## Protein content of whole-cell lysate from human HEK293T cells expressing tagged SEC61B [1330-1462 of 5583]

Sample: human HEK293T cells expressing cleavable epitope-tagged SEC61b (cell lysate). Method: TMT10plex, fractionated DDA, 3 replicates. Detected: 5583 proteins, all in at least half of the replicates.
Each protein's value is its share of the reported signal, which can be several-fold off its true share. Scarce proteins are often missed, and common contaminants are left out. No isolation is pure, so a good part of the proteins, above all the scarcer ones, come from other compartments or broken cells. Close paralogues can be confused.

{"rank": 1330, "gene_name": "ZNF24", "accession": "P17028", "protein_name": "Zinc finger protein 24", "amount (ppm)": 140, "known_location": "nucleus"}
{"rank": 1331, "gene_name": "RPL27A", "accession": "P46776", "protein_name": "Large ribosomal subunit protein uL15", "amount (ppm)": 140, "known_location": "cytoplasm"}
{"rank": 1332, "gene_name": "ANKRD17", "accession": "O75179", "protein_name": "Ankyrin repeat domain-containing protein 17", "amount (ppm)": 140, "known_location": "cytoplasm and nucleus"}
{"rank": 1333, "gene_name": "GPATCH4", "accession": "Q5T3I0", "protein_name": "G patch domain-containing protein 4", "amount (ppm)": 140, "known_location": ""}
{"rank": 1334, "gene_name": "BAZ1A", "accession": "Q9NRL2", "protein_name": "Bromodomain adjacent to zinc finger domain protein 1A", "amount (ppm)": 140, "known_location": "nucleus"}
{"rank": 1335, "gene_name": "POLDIP2", "accession": "Q9Y2S7", "protein_name": "Polymerase delta-interacting protein 2", "amount (ppm)": 140, "known_location": "mitochondrion and nucleus"}
{"rank": 1336, "gene_name": "GALNT2", "accession": "Q10471", "protein_name": "Polypeptide N-acetylgalactosaminyltransferase 2", "amount (ppm)": 140, "known_location": "Golgi and secreted"}
{"rank": 1337, "gene_name": "CDK5RAP3", "accession": "Q96JB5", "protein_name": "CDK5 regulatory subunit-associated protein 3", "amount (ppm)": 140, "known_location": "endoplasmic reticulum and cytoplasm"}
{"rank": 1338, "gene_name": "HSCB", "accession": "Q8IWL3", "protein_name": "Iron-sulfur cluster co-chaperone protein HscB", "amount (ppm)": 140, "known_location": "cytoplasm and mitochondrion"}
{"rank": 1339, "gene_name": "NCBP3", "accession": "Q53F19", "protein_name": "Nuclear cap-binding protein subunit 3", "amount (ppm)": 140, "known_location": "nucleus and cytoplasm"}
{"rank": 1340, "gene_name": "PTPN1", "accession": "P18031", "protein_name": "Tyrosine-protein phosphatase non-receptor type 1", "amount (ppm)": 140, "known_location": "endoplasmic reticulum"}
{"rank": 1341, "gene_name": "COQ9", "accession": "O75208", "protein_name": "Ubiquinone biosynthesis protein COQ9, mitochondrial", "amount (ppm)": 140, "known_location": "mitochondrion"}
{"rank": 1342, "gene_name": "USP7", "accession": "Q93009", "protein_name": "Ubiquitin carboxyl-terminal hydrolase 7", "amount (ppm)": 140, "known_location": "nucleus and cytoplasm"}
{"rank": 1343, "gene_name": "MYO6", "accession": "Q9UM54", "protein_name": "Unconventional myosin-VI", "amount (ppm)": 140, "known_location": "Golgi and nucleus"}
{"rank": 1344, "gene_name": "CSNK2A1", "accession": "P68400", "protein_name": "Casein kinase II subunit alpha", "amount (ppm)": 140, "known_location": "nucleus"}
{"rank": 1345, "gene_name": "EPN1", "accession": "Q9Y6I3", "protein_name": "Epsin-1", "amount (ppm)": 140, "known_location": "cytoplasm and cell membrane"}
{"rank": 1346, "gene_name": "ACTR1A", "accession": "P61163", "protein_name": "Alpha-centractin", "amount (ppm)": 140, "known_location": "cytoplasm and cytoskeleton"}
{"rank": 1347, "gene_name": "SET", "accession": "Q01105", "protein_name": "Protein SET", "amount (ppm)": 130, "known_location": "cytoplasm and cytosol"}
{"rank": 1348, "gene_name": "NCOA5", "accession": "Q9HCD5", "protein_name": "Nuclear receptor coactivator 5", "amount (ppm)": 130, "known_location": "nucleus"}
{"rank": 1349, "gene_name": "SMG1", "accession": "Q96Q15", "protein_name": "Serine/threonine-protein kinase SMG1", "amount (ppm)": 130, "known_location": "nucleus and cytoplasm"}
{"rank": 1350, "gene_name": "GNAI1", "accession": "P63096", "protein_name": "Guanine nucleotide-binding protein G(i) subunit alpha-1", "amount (ppm)": 130, "known_location": "nucleus and cytoplasm"}
{"rank": 1351, "gene_name": "PRPF38B", "accession": "Q5VTL8", "protein_name": "Pre-mRNA-splicing factor 38B", "amount (ppm)": 130, "known_location": "nucleus"}
{"rank": 1352, "gene_name": "TRIP12", "accession": "Q14669", "protein_name": "E3 ubiquitin-protein ligase TRIP12", "amount (ppm)": 130, "known_location": "nucleus and nucleoplasm"}
{"rank": 1353, "gene_name": "HECTD1", "accession": "Q9ULT8", "protein_name": "E3 ubiquitin-protein ligase HECTD1", "amount (ppm)": 130, "known_location": ""}
{"rank": 1354, "gene_name": "DTYMK", "accession": "P23919", "protein_name": "Thymidylate kinase", "amount (ppm)": 130, "known_location": ""}
{"rank": 1355, "gene_name": "CNOT11", "accession": "Q9UKZ1", "protein_name": "CCR4-NOT transcription complex subunit 11", "amount (ppm)": 130, "known_location": "cytoplasm and nucleus"}
{"rank": 1356, "gene_name": "CC2D1A", "accession": "Q6P1N0", "protein_name": "Coiled-coil and C2 domain-containing protein 1A", "amount (ppm)": 130, "known_location": "cytoplasm and nucleus"}
{"rank": 1357, "gene_name": "TTK", "accession": "P33981", "protein_name": "Dual specificity protein kinase TTK", "amount (ppm)": 130, "known_location": ""}
{"rank": 1358, "gene_name": "CLEC16A", "accession": "Q2KHT3", "protein_name": "Protein CLEC16A", "amount (ppm)": 130, "known_location": "endosome membrane and lysosome"}
{"rank": 1359, "gene_name": "SEPTIN2", "accession": "Q15019", "protein_name": "Septin-2", "amount (ppm)": 130, "known_location": "cytoplasm and cytoskeleton"}
{"rank": 1360, "gene_name": "APMAP", "accession": "Q9HDC9", "protein_name": "Adipocyte plasma membrane-associated protein", "amount (ppm)": 130, "known_location": "membrane"}
{"rank": 1361, "gene_name": "CLTA", "accession": "P09496", "protein_name": "Clathrin light chain A", "amount (ppm)": 130, "known_location": "cytoplasmic vesicle membrane and membrane"}
{"rank": 1362, "gene_name": "PRP4K", "accession": "Q13523", "protein_name": "Serine/threonine-protein kinase PRP4 homolog", "amount (ppm)": 130, "known_location": "nucleus and chromosome"}
{"rank": 1363, "gene_name": "STIM1", "accession": "Q13586", "protein_name": "Stromal interaction molecule 1", "amount (ppm)": 130, "known_location": "cell membrane and endoplasmic reticulum"}
{"rank": 1364, "gene_name": "CSPP1", "accession": "Q1MSJ5", "protein_name": "Centrosome and spindle pole-associated protein 1", "amount (ppm)": 130, "known_location": "cytoplasm and cytoskeleton"}
{"rank": 1365, "gene_name": "RELA", "accession": "Q04206", "protein_name": "Transcription factor p65", "amount (ppm)": 130, "known_location": "nucleus and cytoplasm"}
{"rank": 1366, "gene_name": "KRR1", "accession": "Q13601", "protein_name": "KRR1 small subunit processome component homolog", "amount (ppm)": 130, "known_location": "nucleus and nucleolus"}
{"rank": 1367, "gene_name": "NLN", "accession": "Q9BYT8", "protein_name": "Neurolysin, mitochondrial", "amount (ppm)": 130, "known_location": "mitochondrion and cytoplasm"}
{"rank": 1368, "gene_name": "RAB5A", "accession": "P20339", "protein_name": "Ras-related protein Rab-5A", "amount (ppm)": 130, "known_location": "cell membrane and early endosome membrane"}
{"rank": 1369, "gene_name": "HBS1L", "accession": "Q9Y450", "protein_name": "HBS1-like protein", "amount (ppm)": 130, "known_location": "cytoplasm"}
{"rank": 1370, "gene_name": "CUL1", "accession": "Q13616", "protein_name": "Cullin-1", "amount (ppm)": 130, "known_location": ""}
{"rank": 1371, "gene_name": "SPART", "accession": "Q8N0X7", "protein_name": "Spartin", "amount (ppm)": 130, "known_location": "cytoplasm and midbody"}
{"rank": 1372, "gene_name": "CMSS1", "accession": "Q9BQ75", "protein_name": "Protein CMSS1", "amount (ppm)": 130, "known_location": ""}
{"rank": 1373, "gene_name": "AKAP17A", "accession": "Q02040", "protein_name": "A-kinase anchor protein 17A", "amount (ppm)": 130, "known_location": "nucleus"}
{"rank": 1374, "gene_name": "REXO4", "accession": "Q9GZR2", "protein_name": "RNA exonuclease 4", "amount (ppm)": 130, "known_location": "nucleus and nucleolus"}
{"rank": 1375, "gene_name": "STXBP3", "accession": "O00186", "protein_name": "Syntaxin-binding protein 3", "amount (ppm)": 130, "known_location": "cytoplasm and cytosol"}
{"rank": 1376, "gene_name": "PPID", "accession": "Q08752", "protein_name": "Peptidyl-prolyl cis-trans isomerase D", "amount (ppm)": 130, "known_location": "cytoplasm and nucleus"}
{"rank": 1377, "gene_name": "RAB2B", "accession": "Q8WUD1", "protein_name": "Ras-related protein Rab-2B", "amount (ppm)": 130, "known_location": "cell membrane and endoplasmic reticulum"}
{"rank": 1378, "gene_name": "NT5DC1", "accession": "Q5TFE4", "protein_name": "5'-nucleotidase domain-containing protein 1", "amount (ppm)": 130, "known_location": ""}
{"rank": 1379, "gene_name": "MRPL9", "accession": "Q9BYD2", "protein_name": "Large ribosomal subunit protein bL9m", "amount (ppm)": 130, "known_location": "mitochondrion"}
{"rank": 1380, "gene_name": "GOLGA3", "accession": "Q08378", "protein_name": "Golgin subfamily A member 3", "amount (ppm)": 130, "known_location": "cytoplasm and Golgi"}
{"rank": 1381, "gene_name": "FKBP10", "accession": "Q96AY3", "protein_name": "Peptidyl-prolyl cis-trans isomerase FKBP10", "amount (ppm)": 130, "known_location": "endoplasmic reticulum"}
{"rank": 1382, "gene_name": "KPNA4", "accession": "O00629", "protein_name": "Importin subunit alpha-3", "amount (ppm)": 130, "known_location": "cytoplasm and nucleus"}
{"rank": 1383, "gene_name": "NUF2", "accession": "Q9BZD4", "protein_name": "Kinetochore protein Nuf2", "amount (ppm)": 130, "known_location": "nucleus and chromosome"}
{"rank": 1384, "gene_name": "PSMA2", "accession": "P25787", "protein_name": "Proteasome subunit alpha type-2", "amount (ppm)": 130, "known_location": "cytoplasm and nucleus"}
{"rank": 1385, "gene_name": "RPS27", "accession": "P42677", "protein_name": "Small ribosomal subunit protein eS27", "amount (ppm)": 130, "known_location": "cytoplasm and nucleus"}
{"rank": 1386, "gene_name": "TRIP11", "accession": "Q15643", "protein_name": "Thyroid receptor-interacting protein 11", "amount (ppm)": 130, "known_location": "Golgi and cytoplasm"}
{"rank": 1387, "gene_name": "ADSS2", "accession": "P30520", "protein_name": "Adenylosuccinate synthetase isozyme 2", "amount (ppm)": 130, "known_location": "cytoplasm and mitochondrion"}
{"rank": 1388, "gene_name": "CEP250", "accession": "Q9BV73", "protein_name": "Centrosome-associated protein CEP250", "amount (ppm)": 130, "known_location": "cytoplasm and perinuclear region"}
{"rank": 1389, "gene_name": "TDRKH", "accession": "Q9Y2W6", "protein_name": "Tudor and KH domain-containing protein", "amount (ppm)": 130, "known_location": "cytoplasm and mitochondrion"}
{"rank": 1390, "gene_name": "BRD4", "accession": "O60885", "protein_name": "Bromodomain-containing protein 4", "amount (ppm)": 130, "known_location": "nucleus and chromosome"}
{"rank": 1391, "gene_name": "CBX3", "accession": "Q13185", "protein_name": "Chromobox protein homolog 3", "amount (ppm)": 130, "known_location": "nucleus"}
{"rank": 1392, "gene_name": "ANXA11", "accession": "P50995", "protein_name": "Annexin A11", "amount (ppm)": 130, "known_location": "cytoplasm and melanosome"}
{"rank": 1393, "gene_name": "CALD1", "accession": "Q05682", "protein_name": "Caldesmon", "amount (ppm)": 130, "known_location": "cytoplasm and cytoskeleton"}
{"rank": 1394, "gene_name": "NES", "accession": "P48681", "protein_name": "Nestin", "amount (ppm)": 130, "known_location": ""}
{"rank": 1395, "gene_name": "MRTO4", "accession": "Q9UKD2", "protein_name": "mRNA turnover protein 4 homolog", "amount (ppm)": 130, "known_location": "nucleus and nucleolus"}
{"rank": 1396, "gene_name": "GEMIN8", "accession": "Q9NWZ8", "protein_name": "Gem-associated protein 8", "amount (ppm)": 130, "known_location": "nucleus and gem"}
{"rank": 1397, "gene_name": "PPHLN1", "accession": "Q8NEY8", "protein_name": "Periphilin-1", "amount (ppm)": 130, "known_location": "nucleus and cytoplasm"}
{"rank": 1398, "gene_name": "RPL32", "accession": "P62910", "protein_name": "Large ribosomal subunit protein eL32", "amount (ppm)": 130, "known_location": "cytoplasm"}
{"rank": 1399, "gene_name": "SUPT6H", "accession": "Q7KZ85", "protein_name": "Transcription elongation factor SPT6", "amount (ppm)": 130, "known_location": "nucleus"}
{"rank": 1400, "gene_name": "CDC42BPA", "accession": "Q5VT25", "protein_name": "Serine/threonine-protein kinase MRCK alpha", "amount (ppm)": 130, "known_location": "cytoplasm and cell projection"}
{"rank": 1401, "gene_name": "CPSF2", "accession": "Q9P2I0", "protein_name": "Cleavage and polyadenylation specificity factor subunit 2", "amount (ppm)": 130, "known_location": "nucleus"}
{"rank": 1402, "gene_name": "KIF5C", "accession": "O60282", "protein_name": "Kinesin heavy chain isoform 5C", "amount (ppm)": 130, "known_location": "cytoplasm and cytoskeleton"}
{"rank": 1403, "gene_name": "SREK1", "accession": "Q8WXA9", "protein_name": "Splicing regulatory glutamine/lysine-rich protein 1", "amount (ppm)": 130, "known_location": "nucleus"}
{"rank": 1404, "gene_name": "KPNA3", "accession": "O00505", "protein_name": "Importin subunit alpha-4", "amount (ppm)": 130, "known_location": "cytoplasm and nucleus"}
{"rank": 1405, "gene_name": "SEC61beta_bait", "accession": "SEC61beta_bait", "protein_name": "", "amount (ppm)": 130, "known_location": ""}
{"rank": 1406, "gene_name": "SLC1A5", "accession": "Q15758", "protein_name": "Neutral amino acid transporter B(0)", "amount (ppm)": 130, "known_location": "cell membrane and melanosome"}
{"rank": 1407, "gene_name": "CWC22", "accession": "Q9HCG8", "protein_name": "Pre-mRNA-splicing factor CWC22 homolog", "amount (ppm)": 130, "known_location": "nucleus"}
{"rank": 1408, "gene_name": "RAB15", "accession": "P59190", "protein_name": "Ras-related protein Rab-15", "amount (ppm)": 130, "known_location": "cell membrane"}
{"rank": 1409, "gene_name": "EXOC5", "accession": "O00471", "protein_name": "Exocyst complex component 5", "amount (ppm)": 130, "known_location": "cytoplasm and midbody"}
{"rank": 1410, "gene_name": "PSMA3", "accession": "P25788", "protein_name": "Proteasome subunit alpha type-3", "amount (ppm)": 130, "known_location": "cytoplasm and nucleus"}
{"rank": 1411, "gene_name": "INCENP", "accession": "Q9NQS7", "protein_name": "Inner centromere protein", "amount (ppm)": 130, "known_location": "nucleus and chromosome"}
{"rank": 1412, "gene_name": "RPLP2", "accession": "P05387", "protein_name": "Large ribosomal subunit protein P2", "amount (ppm)": 130, "known_location": ""}
{"rank": 1413, "gene_name": "BAZ2A", "accession": "Q9UIF9", "protein_name": "Bromodomain adjacent to zinc finger domain protein 2A", "amount (ppm)": 130, "known_location": "nucleus and nucleolus"}
{"rank": 1414, "gene_name": "NIPSNAP2", "accession": "O75323", "protein_name": "Protein NipSnap homolog 2", "amount (ppm)": 130, "known_location": "mitochondrion"}
{"rank": 1415, "gene_name": "OSBPL8", "accession": "Q9BZF1", "protein_name": "Oxysterol-binding protein-related protein 8", "amount (ppm)": 130, "known_location": "endoplasmic reticulum and nucleus"}
{"rank": 1416, "gene_name": "ATXN2L", "accession": "Q8WWM7", "protein_name": "Ataxin-2-like protein", "amount (ppm)": 130, "known_location": "membrane and cytoplasm"}
{"rank": 1417, "gene_name": "NRF1", "accession": "Q16656", "protein_name": "Nuclear respiratory factor 1", "amount (ppm)": 130, "known_location": "nucleus"}
{"rank": 1418, "gene_name": "LYAR", "accession": "Q9NX58", "protein_name": "Cell growth-regulating nucleolar protein", "amount (ppm)": 130, "known_location": "nucleus and nucleolus"}
{"rank": 1419, "gene_name": "EDC3", "accession": "Q96F86", "protein_name": "Enhancer of mRNA-decapping protein 3", "amount (ppm)": 130, "known_location": "cytoplasm and p-body"}
{"rank": 1420, "gene_name": "LAMB1", "accession": "P07942", "protein_name": "Laminin subunit beta-1", "amount (ppm)": 130, "known_location": "secreted and extracellular space"}
{"rank": 1421, "gene_name": "KIF14", "accession": "Q15058", "protein_name": "Kinesin-like protein KIF14", "amount (ppm)": 130, "known_location": "nucleus and cytoplasm"}
{"rank": 1422, "gene_name": "TIMM17B", "accession": "O60830", "protein_name": "Mitochondrial import inner membrane translocase subunit Tim17-B", "amount (ppm)": 130, "known_location": "mitochondrion"}
{"rank": 1423, "gene_name": "THOC2", "accession": "Q8NI27", "protein_name": "THO complex subunit 2", "amount (ppm)": 130, "known_location": "nucleus and cytoplasm"}
{"rank": 1424, "gene_name": "GNAS", "accession": "Q5JWF2", "protein_name": "Guanine nucleotide-binding protein G(s) subunit alpha isoforms XLas", "amount (ppm)": 130, "known_location": "cell membrane and apical cell membrane"}
{"rank": 1425, "gene_name": "PTPN13", "accession": "Q12923", "protein_name": "Tyrosine-protein phosphatase non-receptor type 13", "amount (ppm)": 130, "known_location": "cytoplasm and cytoskeleton"}
{"rank": 1426, "gene_name": "TMX2", "accession": "Q9Y320", "protein_name": "Thioredoxin-related transmembrane protein 2", "amount (ppm)": 130, "known_location": "endoplasmic reticulum and mitochondrion"}
{"rank": 1427, "gene_name": "KPNA6", "accession": "O60684", "protein_name": "Importin subunit alpha-7", "amount (ppm)": 130, "known_location": ""}
{"rank": 1428, "gene_name": "MGME1", "accession": "Q9BQP7", "protein_name": "Mitochondrial genome maintenance exonuclease 1", "amount (ppm)": 130, "known_location": "mitochondrion"}
{"rank": 1429, "gene_name": "P3H1", "accession": "Q32P28", "protein_name": "Prolyl 3-hydroxylase 1", "amount (ppm)": 130, "known_location": "endoplasmic reticulum and secreted"}
{"rank": 1430, "gene_name": "NDUFV2", "accession": "P19404", "protein_name": "NADH dehydrogenase [ubiquinone] flavoprotein 2, mitochondrial", "amount (ppm)": 130, "known_location": "mitochondrion"}
{"rank": 1431, "gene_name": "POLA1", "accession": "P09884", "protein_name": "DNA polymerase alpha catalytic subunit", "amount (ppm)": 120, "known_location": "nucleus and cytoplasm"}
{"rank": 1432, "gene_name": "MTR", "accession": "Q99707", "protein_name": "Methionine synthase", "amount (ppm)": 120, "known_location": "cytoplasm"}
{"rank": 1433, "gene_name": "BAG6", "accession": "P46379", "protein_name": "Large proline-rich protein BAG6", "amount (ppm)": 120, "known_location": "cytoplasm and cytosol"}
{"rank": 1434, "gene_name": "DYNC1I2", "accession": "Q13409", "protein_name": "Cytoplasmic dynein 1 intermediate chain 2", "amount (ppm)": 120, "known_location": "cytoplasm and cytoskeleton"}
{"rank": 1435, "gene_name": "NEMP1", "accession": "O14524", "protein_name": "Nuclear envelope integral membrane protein 1", "amount (ppm)": 120, "known_location": "nucleus"}
{"rank": 1436, "gene_name": "CCAR2", "accession": "Q8N163", "protein_name": "Cell cycle and apoptosis regulator protein 2", "amount (ppm)": 120, "known_location": "nucleus and cytoplasm"}
{"rank": 1437, "gene_name": "ERP29", "accession": "P30040", "protein_name": "Endoplasmic reticulum resident protein 29", "amount (ppm)": 120, "known_location": "endoplasmic reticulum and melanosome"}
{"rank": 1438, "gene_name": "BPNT2", "accession": "Q9NX62", "protein_name": "Golgi-resident adenosine 3',5'-bisphosphate 3'-phosphatase", "amount (ppm)": 120, "known_location": "Golgi"}
{"rank": 1439, "gene_name": "U2AF1", "accession": "Q01081", "protein_name": "Splicing factor U2AF 35 kDa subunit", "amount (ppm)": 120, "known_location": "nucleus"}
{"rank": 1440, "gene_name": "DYNC1LI1", "accession": "Q9Y6G9", "protein_name": "Cytoplasmic dynein 1 light intermediate chain 1", "amount (ppm)": 120, "known_location": "cytoplasm and chromosome"}
{"rank": 1441, "gene_name": "PCBP2", "accession": "Q15366", "protein_name": "Poly(rC)-binding protein 2", "amount (ppm)": 120, "known_location": "nucleus and cytoplasm"}
{"rank": 1442, "gene_name": "DPM1", "accession": "O60762", "protein_name": "Dolichol-phosphate mannosyltransferase subunit 1", "amount (ppm)": 120, "known_location": "endoplasmic reticulum"}
{"rank": 1443, "gene_name": "HCFC2", "accession": "Q9Y5Z7", "protein_name": "Host cell factor 2", "amount (ppm)": 120, "known_location": "cytoplasm and nucleus"}
{"rank": 1444, "gene_name": "HPRT1", "accession": "P00492", "protein_name": "Hypoxanthine-guanine phosphoribosyltransferase", "amount (ppm)": 120, "known_location": "cytoplasm"}
{"rank": 1445, "gene_name": "PPA2", "accession": "Q9H2U2", "protein_name": "Inorganic pyrophosphatase 2, mitochondrial", "amount (ppm)": 120, "known_location": "mitochondrion"}
{"rank": 1446, "gene_name": "SWAP70", "accession": "Q9UH65", "protein_name": "Switch-associated protein 70", "amount (ppm)": 120, "known_location": "cytoplasm and cell membrane"}
{"rank": 1447, "gene_name": "DNAJC2", "accession": "Q99543", "protein_name": "DnaJ homolog subfamily C member 2", "amount (ppm)": 120, "known_location": "nucleus and cytoplasm"}
{"rank": 1448, "gene_name": "PSME3", "accession": "P61289", "protein_name": "Proteasome activator complex subunit 3", "amount (ppm)": 120, "known_location": "nucleus and cytoplasm"}
{"rank": 1449, "gene_name": "DNAJB1", "accession": "P25685", "protein_name": "DnaJ homolog subfamily B member 1", "amount (ppm)": 120, "known_location": "cytoplasm and nucleus"}
{"rank": 1450, "gene_name": "MPHOSPH10", "accession": "O00566", "protein_name": "U3 small nucleolar ribonucleoprotein protein MPP10", "amount (ppm)": 120, "known_location": "nucleus and nucleolus"}
{"rank": 1451, "gene_name": "PITRM1", "accession": "Q5JRX3", "protein_name": "Presequence protease, mitochondrial", "amount (ppm)": 120, "known_location": "mitochondrion"}
{"rank": 1452, "gene_name": "U2AF2", "accession": "P26368", "protein_name": "Splicing factor U2AF 65 kDa subunit", "amount (ppm)": 120, "known_location": "nucleus"}
{"rank": 1453, "gene_name": "UHRF1", "accession": "Q96T88", "protein_name": "E3 ubiquitin-protein ligase UHRF1", "amount (ppm)": 120, "known_location": "nucleus"}
{"rank": 1454, "gene_name": "AFG2A", "accession": "Q8NB90", "protein_name": "ATPase family gene 2 protein homolog A", "amount (ppm)": 120, "known_location": "cytoplasm and mitochondrion"}
{"rank": 1455, "gene_name": "RAB5C", "accession": "P51148", "protein_name": "Ras-related protein Rab-5C", "amount (ppm)": 120, "known_location": "cell membrane and early endosome membrane"}
{"rank": 1456, "gene_name": "ERCC6L", "accession": "Q2NKX8", "protein_name": "DNA excision repair protein ERCC-6-like", "amount (ppm)": 120, "known_location": "chromosome and centromere"}
{"rank": 1457, "gene_name": "GOPC", "accession": "Q9HD26", "protein_name": "Golgi-associated PDZ and coiled-coil motif-containing protein", "amount (ppm)": 120, "known_location": "cytoplasm and Golgi"}
{"rank": 1458, "gene_name": "STX18", "accession": "Q9P2W9", "protein_name": "Syntaxin-18", "amount (ppm)": 120, "known_location": "endoplasmic reticulum and Golgi"}
{"rank": 1459, "gene_name": "CORO1B", "accession": "Q9BR76", "protein_name": "Coronin-1B", "amount (ppm)": 120, "known_location": "cytoplasm and cytoskeleton"}
{"rank": 1460, "gene_name": "BAIAP2L1", "accession": "Q9UHR4", "protein_name": "BAR/IMD domain-containing adapter protein 2-like 1", "amount (ppm)": 120, "known_location": "cytoplasm and cytoskeleton"}
{"rank": 1461, "gene_name": "TM9SF2", "accession": "Q99805", "protein_name": "Transmembrane 9 superfamily member 2", "amount (ppm)": 120, "known_location": "endosome membrane and Golgi"}
{"rank": 1462, "gene_name": "SURF6", "accession": "O75683", "protein_name": "Surfeit locus protein 6", "amount (ppm)": 120, "known_location": "nucleus and nucleoplasm"}